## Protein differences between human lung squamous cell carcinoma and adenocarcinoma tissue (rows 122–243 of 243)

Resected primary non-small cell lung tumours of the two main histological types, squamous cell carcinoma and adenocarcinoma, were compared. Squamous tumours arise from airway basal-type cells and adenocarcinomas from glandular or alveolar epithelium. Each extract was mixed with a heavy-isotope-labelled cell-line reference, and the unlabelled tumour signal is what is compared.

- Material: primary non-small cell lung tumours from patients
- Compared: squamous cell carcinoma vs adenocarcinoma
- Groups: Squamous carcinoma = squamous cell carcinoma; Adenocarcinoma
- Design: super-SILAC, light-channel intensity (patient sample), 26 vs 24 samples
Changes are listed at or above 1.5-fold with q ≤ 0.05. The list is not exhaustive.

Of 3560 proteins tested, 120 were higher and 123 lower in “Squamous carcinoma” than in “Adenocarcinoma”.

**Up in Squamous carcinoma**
Symbol	Fold change
ATP6AP1	2.1-fold
PTDSS1	2.1-fold
ABCF3	2.1-fold
ATP2C1	2.1-fold
GMPS	2-fold
HMG20A	2-fold
TRMT61A	2-fold
SMC4	2-fold
PRKCI	2-fold
XPOT	2-fold
SDC1	1.9-fold
VTA1	1.9-fold
SRSF9	1.9-fold
NOP2	1.9-fold
ARPC1A	1.9-fold
CKAP4	1.9-fold
UMPS	1.9-fold
P3H1	1.9-fold
FAM162A	1.9-fold
CCDC86	1.8-fold
DCUN1D1	1.8-fold
FEN1	1.8-fold
ANAPC1	1.8-fold
PCYT1A	1.8-fold
PKP3	1.8-fold
UTP4	1.8-fold
ELP1	1.8-fold
HAT1	1.8-fold
ATP1B3	1.8-fold
KPNA2	1.8-fold
SLC3A2	1.8-fold
SLC38A2	1.8-fold
RCN2	1.8-fold
DNAJB1	1.8-fold
CD9	1.8-fold
NSDHL	1.7-fold
EMG1	1.7-fold
NOL11	1.7-fold
KPNA1	1.7-fold
ACAD9	1.7-fold
CHL1	1.7-fold
ACTL6A	1.7-fold
KPNA4	1.7-fold
OPA1	1.7-fold
COLGALT1	1.7-fold
PCNA	1.6-fold
SLC1A5	1.6-fold
NAT10	1.6-fold
PHF5A	1.6-fold
AHCY	1.6-fold
RFC5	1.6-fold
SERPINH1	1.6-fold
LANCL1	1.6-fold
SNRPG/SNRPGP15	1.6-fold
HSPA14	1.6-fold
SAE1	1.5-fold
CSTF1	1.5-fold
NOL6	1.5-fold
SHMT2	1.5-fold
NUP43	1.5-fold

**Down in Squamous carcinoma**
Gene	Fold change
TNS1	2.1-fold
GALE	2.1-fold
FHOD1	2.1-fold
TRAM1	2-fold
NT5E	2-fold
C3	2-fold
LRRFIP1	1.9-fold
PECAM1	1.9-fold
BIN1	1.9-fold
C4B	1.9-fold
CYB5R1	1.9-fold
SFXN3	1.9-fold
CAPN2	1.9-fold
CAPG	1.9-fold
AK2	1.9-fold
NNMT	1.8-fold
NME1	1.8-fold
SQOR	1.8-fold
ASL	1.8-fold
RAPH1	1.8-fold
SERPINB6	1.8-fold
LTA4H	1.7-fold
BPNT1	1.7-fold
TGM2	1.7-fold
RRAS	1.7-fold
PRRC1	1.7-fold
VARS1	1.7-fold
MPC1	1.7-fold
PAXX	1.7-fold
PRKAR2A	1.7-fold
PRDX3	1.7-fold
TOM1	1.7-fold
ALDH18A1	1.7-fold
PACSIN2	1.7-fold
SCCPDH	1.7-fold
RCC1	1.7-fold
CRYZ	1.6-fold
SAR1B	1.6-fold
ARL6IP5	1.6-fold
PBXIP1	1.6-fold
GPX1	1.6-fold
PURA	1.6-fold
SERPINB1	1.6-fold
APOOL	1.6-fold
ACSL4	1.6-fold
GMPPB	1.6-fold
ANXA5	1.6-fold
FERMT2	1.6-fold
MYO1C	1.6-fold
RFTN1	1.6-fold
ECI1	1.6-fold
ANXA11	1.6-fold
SEC16A	1.6-fold
AHCYL1	1.6-fold
SEC23IP	1.6-fold
PSME1	1.6-fold
ARFIP1	1.6-fold
CISD1	1.6-fold
HIBADH	1.5-fold
STX7	1.5-fold
PGM1	1.5-fold
LMAN2	1.5-fold